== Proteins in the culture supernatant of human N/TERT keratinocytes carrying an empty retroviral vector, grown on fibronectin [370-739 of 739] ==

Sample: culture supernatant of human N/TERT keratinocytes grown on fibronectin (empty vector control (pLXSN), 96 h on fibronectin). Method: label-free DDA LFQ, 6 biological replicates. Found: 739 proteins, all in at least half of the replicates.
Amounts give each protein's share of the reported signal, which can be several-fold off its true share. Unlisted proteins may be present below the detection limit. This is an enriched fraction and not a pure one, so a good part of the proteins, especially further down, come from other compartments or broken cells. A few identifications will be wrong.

gene_name	description	amount (ppm)	seen_in
PSMC2	26S proteasome regulatory subunit 7	260	6/6
S100A6	Protein S100-A6	260	6/6
COL6A1	Collagen alpha-1(VI) chain	260	6/6
PRKCSH	Glucosidase 2 subunit beta	260	6/6
SUMO1	Small ubiquitin-related modifier 1	250	6/6
B4GAT1	Beta-1,4-glucuronyltransferase 1	250	6/6
USP14	Ubiquitin carboxyl-terminal hydrolase 14	250	6/6
CRYZ	Quinone oxidoreductase	250	6/6
SCRN1	Secernin-1	250	6/6
PPID	Peptidyl-prolyl cis-trans isomerase D	250	6/6
ERP44	Endoplasmic reticulum resident protein 44	250	6/6
CS	Citrate synthase, mitochondrial	240	6/6
UBE2V1	Ubiquitin-conjugating enzyme E2 variant 1	240	4/6
GNAO1	Guanine nucleotide-binding protein G(o) subunit alpha	240	6/6
ERP29	Endoplasmic reticulum resident protein 29	240	6/6
PTGES3	Prostaglandin E synthase 3	240	6/6
H3-3A/H3C15/H3C1/…	Histone H3.3	240	6/6
CACYBP	Calcyclin-binding protein	240	6/6
GLOD4		230	6/6
ACTR3	Actin-related protein 3	230	6/6
MTPN	Myotrophin	230	6/6
FSCN1	Fascin	230	6/6
DCN	Decorin	230	6/6
PSMC4	26S proteasome regulatory subunit 6B	230	6/6
TKFC	Triokinase/FMN cyclase	230	6/6
MATN3	Matrilin-3	230	6/6
CCT6A	T-complex protein 1 subunit zeta	220	6/6
DYNC1I2	Cytoplasmic dynein 1 intermediate chain 2	220	6/6
THBS2	Thrombospondin-2	220	6/6
PCSK1	Neuroendocrine convertase 1	220	6/6
PPP1CB	Serine/threonine-protein phosphatase PP1-beta catalytic subunit	220	6/6
ANGPTL4	Angiopoietin-related protein 4	220	6/6
PSMB2	Proteasome subunit beta type-2	220	6/6
RPS12	Small ribosomal subunit protein eS12	220	6/6
CAND1	Cullin-associated NEDD8-dissociated protein 1	220	6/6
RBP1	Retinol-binding protein 1	220	6/6
PRDX3	Thioredoxin-dependent peroxide reductase, mitochondrial	220	6/6
DSG2	Desmoglein-2	220	6/6
PSMB3	Proteasome subunit beta type-3	210	6/6
PURA	Transcriptional activator protein Pur-alpha	210	6/6
TPR	Nucleoprotein TPR	210	6/6
DDR1	Epithelial discoidin domain-containing receptor 1	210	5/6
TMA7	Translation machinery-associated protein 7	210	6/6
ITGA3	Integrin alpha-3	210	6/6
PSMD11	26S proteasome non-ATPase regulatory subunit 11	200	6/6
STXBP1	Syntaxin-binding protein 1	200	6/6
MYDGF	Myeloid-derived growth factor	200	6/6
SPINT2	Kunitz-type protease inhibitor 2	200	6/6
CCT4	T-complex protein 1 subunit delta	200	6/6
CDH3	Cadherin-3	200	6/6
PLAT	Tissue-type plasminogen activator	200	6/6
PGM2	Phosphopentomutase	200	5/6
TXNDC12	Thioredoxin domain-containing protein 12	190	5/6
TPP1	Tripeptidyl-peptidase 1	190	6/6
RPL11	Large ribosomal subunit protein uL5	190	6/6
EIF6	Eukaryotic translation initiation factor 6	190	5/6
HSPA13	Heat shock 70 kDa protein 13	190	6/6
PCSK2	Neuroendocrine convertase 2	190	6/6
SLC3A2	Amino acid transporter heavy chain SLC3A2	190	6/6
TPPP3	Tubulin polymerization-promoting protein family member 3	190	6/6
CLIC4	Chloride intracellular channel protein 4	180	6/6
ALDH2	Aldehyde dehydrogenase, mitochondrial	180	6/6
COL1A1	Collagen alpha-1(I) chain	180	6/6
MIF	Macrophage migration inhibitory factor	180	5/6
ABHD14B	Putative protein-lysine deacylase ABHD14B	180	6/6
PSMC6	26S proteasome regulatory subunit 10B	180	6/6
ITGB1	Integrin beta-1	180	6/6
RPS28	Small ribosomal subunit protein eS28	180	5/6
ERVMER34-1	Endogenous retroviral envelope protein HEMO	180	6/6
GNAS	Guanine nucleotide-binding protein G(s) subunit alpha isoforms short	180	6/6
MICA	MHC class I polypeptide-related sequence A	180	5/6
CCT2	T-complex protein 1 subunit beta	170	6/6
DLST	Dihydrolipoyllysine-residue succinyltransferase component of 2-oxoglutarate dehydrogenase complex, mitochondrial	170	6/6
HSPA2	Heat shock-related 70 kDa protein 2	170	6/6
MET	Hepatocyte growth factor receptor	170	6/6
SPOCK2	Testican-2	170	5/6
LMNB1	Lamin-B1	170	6/6
STMN1	Stathmin	170	6/6
PNP	Purine nucleoside phosphorylase	170	5/6
AK3	GTP:AMP phosphotransferase AK3, mitochondrial	170	6/6
PLOD3	Multifunctional procollagen lysine hydroxylase and glycosyltransferase LH3	170	6/6
S100A4	Protein S100-A4	160	6/6
ANXA3	Annexin A3	160	6/6
PSMD2	26S proteasome non-ATPase regulatory subunit 2	160	6/6
GNS	N-acetylglucosamine-6-sulfatase	160	6/6
UBE2I	SUMO-conjugating enzyme UBC9	160	6/6
TUBB3	Tubulin beta-3 chain	160	6/6
DCXR	L-xylulose reductase	160	6/6
SEPTIN2	Septin-2	160	6/6
PSME1	Proteasome activator complex subunit 1	160	5/6
RANBP1	Ran-specific GTPase-activating protein	160	6/6
GOT2	Aspartate aminotransferase, mitochondrial	160	6/6
SEC31A	Protein transport protein Sec31A	160	6/6
NRCAM	Neuronal cell adhesion molecule	160	5/6
PDAP1	28 kDa heat- and acid-stable phosphoprotein	160	5/6
CRMP1	Dihydropyrimidinase-related protein 1	160	5/6
PCBP2	Poly(rC)-binding protein 2	160	6/6
INA	Alpha-internexin	160	6/6
ANXA1	Annexin A1	150	6/6
ACLY	ATP-citrate synthase	150	6/6
OXCT1	Succinyl-CoA:3-ketoacid coenzyme A transferase 1, mitochondrial	150	6/6
CRIM1	Cysteine-rich motor neuron 1 protein	150	6/6
CRABP1	Cellular retinoic acid-binding protein 1	150	6/6
ANXA6	Annexin A6	150	6/6
HNRNPD	Heterogeneous nuclear ribonucleoprotein D0	150	6/6
AP2B1	AP-2 complex subunit beta	150	6/6
LSR	Lipolysis-stimulated lipoprotein receptor	150	6/6
TCP1	T-complex protein 1 subunit alpha	150	6/6
TXNDC5	Thioredoxin domain-containing protein 5	150	6/6
HARS1	Histidine--tRNA ligase, cytoplasmic	150	6/6
FAT1	Protocadherin Fat 1	150	6/6
SERPINI1	Neuroserpin	140	6/6
TNFRSF6B	Tumor necrosis factor receptor superfamily member 6B	140	6/6
CNPY3	Protein canopy homolog 3	140	6/6
UBC	Ubiquitin C	140	6/6
GPI	Glucose-6-phosphate isomerase	140	5/6
ACTN1	Alpha-actinin-1	140	6/6
HAGH	Hydroxyacylglutathione hydrolase, mitochondrial	140	6/6
SERPINB5	Serpin B5	140	5/6
PGM3	Phosphoacetylglucosamine mutase	140	5/6
CUTA	Protein CutA	140	6/6
RNASE4	Ribonuclease 4	140	6/6
CALD1	Caldesmon	130	4/6
PDCD5	Programmed cell death protein 5	130	6/6
ANP32A	Acidic leucine-rich nuclear phosphoprotein 32 family member A	130	6/6
CTSL	Procathepsin L	130	6/6
DNASE2	Deoxyribonuclease-2-alpha	130	5/6
QPRT	Nicotinate-nucleotide pyrophosphorylase [carboxylating]	130	6/6
HDGF	Hepatoma-derived growth factor	130	5/6
ACO1	Cytoplasmic aconitate hydratase	130	6/6
DDAH2	Putative hydrolase DDAH2	130	5/6
UBE2D3/UBE2D2	Ubiquitin-conjugating enzyme E2 D3	130	5/6
BMP1	Bone morphogenetic protein 1	130	6/6
OAT	Ornithine aminotransferase, mitochondrial	130	5/6
OTUB1	Ubiquitin thioesterase OTUB1	130	6/6
PTPA	Serine/threonine-protein phosphatase 2A activator	120	6/6
RPL12	Large ribosomal subunit protein uL11	120	6/6
NID1	Nidogen-1	120	6/6
ERH	Enhancer of rudimentary homolog	120	5/6
UFC1	Ubiquitin-fold modifier-conjugating enzyme 1	120	5/6
ISYNA1	Inositol-3-phosphate synthase 1	120	6/6
DMBT1	Scavenger receptor cysteine-rich domain-containing protein DMBT1	120	6/6
VSTM2L	V-set and transmembrane domain-containing protein 2-like protein	120	6/6
PYGB	Glycogen phosphorylase, brain form	120	6/6
ATP6V1E1	V-type proton ATPase subunit E 1	120	5/6
ARPC2	Actin-related protein 2/3 complex subunit 2	120	6/6
DCTN1	Dynactin subunit 1	120	6/6
PLOD1	Procollagen-lysine,2-oxoglutarate 5-dioxygenase 1	120	6/6
MAPK1	Mitogen-activated protein kinase 1	120	6/6
COL4A2	Collagen alpha-2(IV) chain	120	6/6
DYNC1H1	Cytoplasmic dynein 1 heavy chain 1	110	6/6
PAICS	Bifunctional phosphoribosylaminoimidazole carboxylase/phosphoribosylaminoimidazole succinocarboxamide synthetase	110	6/6
TUBB2A	Tubulin beta-2A chain	110	6/6
NUDC	Nuclear migration protein nudC	110	6/6
GART	Trifunctional purine biosynthetic protein adenosine-3	110	6/6
FARSB	Phenylalanine--tRNA ligase beta subunit	110	6/6
PAK2/PAK3	Serine/threonine-protein kinase PAK 2	110	6/6
FUBP1	Far upstream element-binding protein 1	110	5/6
UFM1	Ubiquitin-fold modifier 1	110	6/6
PDHA1	Pyruvate dehydrogenase E1 component subunit alpha, somatic form, mitochondrial	110	6/6
SFRP1	Secreted frizzled-related protein 1	110	6/6
EIF4A1	Eukaryotic initiation factor 4A-I	110	4/6
PSMC1	26S proteasome regulatory subunit 4	110	6/6
SRPX2	Sushi repeat-containing protein SRPX2	110	6/6
SEC22B	Vesicle-trafficking protein SEC22b	100	6/6
LAP3	Cytosol aminopeptidase	100	6/6
NANS	N-acetylneuraminate-9-phosphate synthase	100	6/6
PGM1	Phosphoglucomutase-1	100	6/6
ARPC4	Actin-related protein 2/3 complex subunit 4	100	6/6
LGMN	Legumain	100	6/6
EIF3I	Eukaryotic translation initiation factor 3 subunit I	100	6/6
IQGAP1	Ras GTPase-activating-like protein IQGAP1	100	4/6
VEGFC	Vascular endothelial growth factor C	100	6/6
PSME2	Proteasome activator complex subunit 2	100	5/6
LMNB2	Lamin-B2	100	5/6
RTCB	RNA-splicing ligase RtcB homolog	100	6/6
EPHA2	Ephrin type-A receptor 2	99	4/6
RAB6B	Ras-related protein Rab-6B	99	6/6
EGFR	Epidermal growth factor receptor	99	6/6
NEFM	Neurofilament medium polypeptide	99	5/6
RACK1	Small ribosomal subunit protein RACK1	98	6/6
MAP1B	Microtubule-associated protein 1B	97	6/6
UBA2	SUMO-activating enzyme subunit 2	96	5/6
ARCN1	Coatomer subunit delta	96	6/6
HUWE1	E3 ubiquitin-protein ligase HUWE1	96	5/6
PPP5C	Serine/threonine-protein phosphatase 5	94	6/6
PLS3	Plastin-3	94	6/6
DCTN2	Dynactin subunit 2	90	6/6
SIRPB1/SIRPA	Signal-regulatory protein beta-1 isoform 3	90	5/6
G6PD	Glucose-6-phosphate 1-dehydrogenase	90	6/6
PITPNB	Phosphatidylinositol transfer protein beta isoform	90	6/6
PRKAR2B	cAMP-dependent protein kinase type II-beta regulatory subunit	89	6/6
IDH1	Isocitrate dehydrogenase [NADP] cytoplasmic	88	6/6
GMPR2	GMP reductase 2	88	5/6
CIRBP	Cold-inducible RNA-binding protein	88	6/6
DDX1	ATP-dependent RNA helicase DDX1	87	4/6
SNX5	Sorting nexin-5	87	6/6
KRT8	Keratin, type II cytoskeletal 8	87	6/6
MAPT	Microtubule-associated protein tau	85	5/6
EPRS1	Bifunctional glutamate/proline--tRNA ligase	85	6/6
GNB2	Guanine nucleotide-binding protein G(I)/G(S)/G(T) subunit beta-2	85	6/6
HSD17B10	3-hydroxyacyl-CoA dehydrogenase type-2	84	6/6
NUCB2	Nucleobindin-2	84	6/6
HK1	Hexokinase-1	83	6/6
KIF5B/KIF5C/KIF5A	Kinesin-1 heavy chain	83	6/6
PGLS	6-phosphogluconolactonase	82	6/6
ADAM10	Disintegrin and metalloproteinase domain-containing protein 10	82	5/6
UBE2L5/UBE2L3	Ubiquitin-conjugating enzyme E2 L5	81	5/6
RBMX/RBMXL1	RNA-binding motif protein, X chromosome	81	5/6
FCGBP	IgGFc-binding protein	81	5/6
CKMT1A	Creatine kinase U-type, mitochondrial	80	6/6
KRT18	Keratin, type I cytoskeletal 18	80	5/6
PCNA	Proliferating cell nuclear antigen	80	5/6
PPP1R7	Protein phosphatase 1 regulatory subunit 7	79	6/6
RNASET2	Ribonuclease T2	78	6/6
CRYAB	Alpha-crystallin B chain	77	6/6
ECHS1	Enoyl-CoA hydratase, mitochondrial	76	5/6
FDPS	Farnesyl pyrophosphate synthase	76	6/6
GMPPB	Mannose-1-phosphate guanylyltransferase catalytic subunit beta	76	6/6
RPS3	Small ribosomal subunit protein uS3	76	5/6
RPL5	Large ribosomal subunit protein uL18	75	6/6
RAB5B	Ras-related protein Rab-5B	75	5/6
SERPINH1	Serpin H1	74	6/6
DPYSL5	Dihydropyrimidinase-related protein 5	74	6/6
BASP1	Brain acid soluble protein 1	74	5/6
CDC42	Cell division control protein 42 homolog	72	6/6
SEPTIN8	Septin-8	72	5/6
SND1	Staphylococcal nuclease domain-containing protein 1	71	5/6
ATP6V1C1	V-type proton ATPase subunit C 1	71	5/6
NECTIN1	Nectin-1	70	4/6
ACOT7	Cytosolic acyl coenzyme A thioester hydrolase	69	5/6
CCBE1	Collagen and calcium-binding EGF domain-containing protein 1	68	6/6
DDB1	DNA damage-binding protein 1	68	5/6
CTBP1/CTBP2	C-terminal-binding protein 1	67	6/6
GMFB	Glia maturation factor beta	66	4/6
ACTR1A	Alpha-centractin	66	5/6
PPP2CA/PPP2CB	Serine/threonine-protein phosphatase 2A catalytic subunit alpha isoform	65	5/6
ISOC1	Isochorismatase domain-containing protein 1	65	6/6
PA2G4	Proliferation-associated protein 2G4	64	5/6
LTBP1	Latent-transforming growth factor beta-binding protein 1	64	5/6
HSPH1	Heat shock protein 105 kDa	63	6/6
TACSTD2	Tumor-associated calcium signal transducer 2	63	5/6
CLSTN3	Calsyntenin-3	63	5/6
SFPQ	Splicing factor, proline- and glutamine-rich	63	6/6
ALDH1A2	Retinal dehydrogenase 2	62	6/6
EIF3C/EIF3CL	Eukaryotic translation initiation factor 3 subunit C	62	5/6
UCHL3	Ubiquitin carboxyl-terminal hydrolase isozyme L3	62	5/6
HNRNPDL	Heterogeneous nuclear ribonucleoprotein D-like	61	4/6
PSMC3	26S proteasome regulatory subunit 6A	60	6/6
RPLP0/RPLP0P6	Large ribosomal subunit protein uL10	59	6/6
IVD	Isovaleryl-CoA dehydrogenase, mitochondrial	59	5/6
RAC1/RAC3/RAC2	Ras-related C3 botulinum toxin substrate 1	59	4/6
RPL28	Large ribosomal subunit protein eL28	58	5/6
GLG1	Golgi apparatus protein 1	58	6/6
RPL3	Large ribosomal subunit protein uL3	57	5/6
ADK	Adenosine kinase	57	4/6
RAB39A	Ras-related protein Rab-39A	57	5/6
QARS1	Glutamine--tRNA ligase	57	6/6
PFDN4	Prefoldin subunit 4	56	5/6
DCBLD1	Discoidin, CUB and LCCL domain-containing protein 1	55	6/6
RPE/RPEL1	Ribulose-phosphate 3-epimerase	55	4/6
SERPINB8/SERPINB9/SERPINB1/…	Serpin B8	54	5/6
GSTO1	Glutathione S-transferase omega-1	54	3/6
ACP1	Low molecular weight phosphotyrosine protein phosphatase	53	6/6
RAB21	Ras-related protein Rab-21	53	5/6
RAB1B/RAB1C	Ras-related protein Rab-1B	52	4/6
IGFBP6	Insulin-like growth factor-binding protein 6	52	3/6
RPS16	Small ribosomal subunit protein uS9	51	5/6
ANXA5	Annexin A5	51	5/6
HSP90B2P	Putative endoplasmin-like protein	51	4/6
STRAP	Serine-threonine kinase receptor-associated protein	50	5/6
STX7	Syntaxin-7	50	4/6
GSTA4	Glutathione S-transferase A4	49	6/6
VGF	Neurosecretory protein VGF	49	4/6
ARPC1A	Actin-related protein 2/3 complex subunit 1A	49	3/6
IDH2	Isocitrate dehydrogenase [NADP], mitochondrial	49	5/6
MDK	Midkine	49	4/6
MAN2A1	Alpha-mannosidase 2	48	4/6
PAM	Peptidyl-glycine alpha-amidating monooxygenase	48	5/6
OLA1	Obg-like ATPase 1	48	6/6
PPME1	Protein phosphatase methylesterase 1	48	6/6
USO1	General vesicular transport factor p115	48	4/6
PPIL1	Peptidyl-prolyl cis-trans isomerase-like 1	47	5/6
GGA1	ADP-ribosylation factor-binding protein GGA1	47	5/6
ABHD11	sn-1-specific diacylglycerol lipase ABHD11	47	4/6
KARS1	Lysine--tRNA ligase	47	4/6
H2AC14/H2AC12/H2AJ/…	Histone H2A type 1-J	46	3/6
TSHB	Thyrotropin subunit beta	46	3/6
CD109	CD109 antigen	46	6/6
DLD	Dihydrolipoyl dehydrogenase, mitochondrial	45	4/6
PNPO	Pyridoxine-5'-phosphate oxidase	45	4/6
DSC2	Desmocollin-2	44	4/6
COL6A3	Collagen alpha-3(VI) chain	44	3/6
ROBO1	Roundabout homolog 1	44	4/6
RPL4	Large ribosomal subunit protein uL4	43	5/6
HNRNPA3	Heterogeneous nuclear ribonucleoprotein A3	43	4/6
RAB10	Ras-related protein Rab-10	43	4/6
EXT2	Exostosin-2	43	4/6
CSRP1	Cysteine and glycine-rich protein 1	43	3/6
SEMA4B	Semaphorin-4B	42	4/6
NSFL1C	NSFL1 cofactor p47	42	3/6
NRP1	Neuropilin-1	42	5/6
PFDN6	Prefoldin subunit 6	40	3/6
TIMM8A	Mitochondrial import inner membrane translocase subunit Tim8 A	40	3/6
COPS3	COP9 signalosome complex subunit 3	40	5/6
RPLP1	Large ribosomal subunit protein P1	39	3/6
RPS21	Small ribosomal subunit protein eS21	39	4/6
ATP6V1G2/ATP6V1G1	V-type proton ATPase subunit G 2	39	4/6
MGAT1	Alpha-1,3-mannosyl-glycoprotein 2-beta-N-acetylglucosaminyltransferase	39	4/6
B3GAT3	Galactosylgalactosylxylosylprotein 3-beta-glucuronosyltransferase 3	38	5/6
PSMD12	26S proteasome non-ATPase regulatory subunit 12	37	4/6
TUBA1A	Tubulin alpha-1A chain	37	4/6
THOP1	Thimet oligopeptidase	36	5/6
SDHA	Succinate dehydrogenase [ubiquinone] flavoprotein subunit, mitochondrial	36	6/6
PLBD2	Putative phospholipase B-like 2	36	4/6
CPA4	Carboxypeptidase A4	36	3/6
ANP32B	Acidic leucine-rich nuclear phosphoprotein 32 family member B	36	4/6
GSPT1/GSPT2	Eukaryotic peptide chain release factor GTP-binding subunit ERF3A	35	3/6
PFKL	ATP-dependent 6-phosphofructokinase, liver type	35	4/6
PHGDH	D-3-phosphoglycerate dehydrogenase	35	3/6
PLXNB2	Plexin-B2	35	5/6
NHLRC2	NHL repeat-containing protein 2	34	4/6
EIF4H	Eukaryotic translation initiation factor 4H	34	5/6
MFGE8	Lactadherin	34	5/6
NTM	Neurotrimin	33	4/6
EREG	Proepiregulin	33	3/6
PPM1B/PPM1A	Protein phosphatase 1B	33	3/6
GNAI2	Guanine nucleotide-binding protein G(i) subunit alpha-2	32	3/6
CORO1B	Coronin-1B	32	3/6
CADM1	Cell adhesion molecule 1	32	3/6
COPG1	Coatomer subunit gamma-1	32	3/6
USP5	Ubiquitin carboxyl-terminal hydrolase 5	32	6/6
PSMD4	26S proteasome non-ATPase regulatory subunit 4	31	3/6
RPS5	Small ribosomal subunit protein uS7	31	4/6
HIBADH	3-hydroxyisobutyrate dehydrogenase, mitochondrial	30	6/6
NFASC	Neurofascin	30	3/6
TCEA1	Transcription elongation factor A protein 1	30	3/6
VAMP2	Vesicle-associated membrane protein 2	30	3/6
RNASE7	Ribonuclease 7	29	4/6
TAGLN3	Transgelin-3	29	4/6
MPI	Mannose-6-phosphate isomerase	29	4/6
IDH3A	Isocitrate dehydrogenase [NAD] subunit alpha, mitochondrial	29	3/6
TMPO	Lamina-associated polypeptide 2, isoforms beta/gamma	28	3/6
UFD1	Ubiquitin recognition factor in ER-associated degradation protein 1	28	5/6
DPYD	Dihydropyrimidine dehydrogenase [NADP(+)]	28	3/6
PPA1	Inorganic pyrophosphatase	28	5/6
PROS1	Vitamin K-dependent protein S	27	3/6
NEFL	Neurofilament light polypeptide	27	4/6
GGH	Gamma-glutamyl hydrolase	26	5/6
VBP1	Prefoldin subunit 3	24	3/6
PYGL	Glycogen phosphorylase, liver form	23	4/6
LYPLA1	Acyl-protein thioesterase 1	22	4/6
LSM3	U6 snRNA-associated Sm-like protein LSm3	20	5/6
CANT1	Soluble calcium-activated nucleotidase 1	19	3/6
AOX1	Aldehyde oxidase	18	3/6
GSTM1	Glutathione S-transferase Mu 1	18	3/6
CA2	Carbonic anhydrase 2	17	3/6
COPS2	COP9 signalosome complex subunit 2	17	3/6
LIN7C	Protein lin-7 homolog C	17	3/6
NAPRT	Nicotinate phosphoribosyltransferase	16	3/6
ACADM	Medium-chain specific acyl-CoA dehydrogenase, mitochondrial	15	3/6
SUCLA2	Succinate--CoA ligase [ADP-forming] subunit beta, mitochondrial	14	3/6
SERPINB2	Plasminogen activator inhibitor 2	14	3/6
COPS7A	COP9 signalosome complex subunit 7a	13	3/6
RSU1	Ras suppressor protein 1	13	3/6
EPS15L1	Epidermal growth factor receptor substrate 15-like 1	12	3/6
GSTM2	Glutathione S-transferase Mu 2	11	3/6
TSNAX	Translin-associated protein X	9.6	3/6
ANP32E	Acidic leucine-rich nuclear phosphoprotein 32 family member E	9.4	3/6
RPS3A	Small ribosomal subunit protein eS1	8.1	3/6